flfl – Serine/threonine-protein phosphatase 4 regulatory subunit 3 in Drosophila melanogaster

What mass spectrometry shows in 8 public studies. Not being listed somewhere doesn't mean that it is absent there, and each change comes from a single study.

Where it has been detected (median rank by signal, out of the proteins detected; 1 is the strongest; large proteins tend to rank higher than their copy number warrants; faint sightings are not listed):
S2R+ cells [no. 970 of 4200 (1 study)]
larva [no. 1600 of 5100 (2 studies, 560 to 2700)]
preblastoderm embryo extract [no. 1200 of 2500 (1 study)]
prepupa [no. 3300 of 6900 (1 study)]
head [no. 3300 of 5800 (2 studies, 2900 to 3800)]

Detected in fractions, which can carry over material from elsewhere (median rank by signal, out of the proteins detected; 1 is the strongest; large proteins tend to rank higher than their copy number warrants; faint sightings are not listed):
S2 cells, lipid droplets [no. 990 of 4100 (1 study)]

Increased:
0 h RPF vs -4 h RPF, in midguts of w1118 Drosophila melanogaster animals: 1.5× (n=4)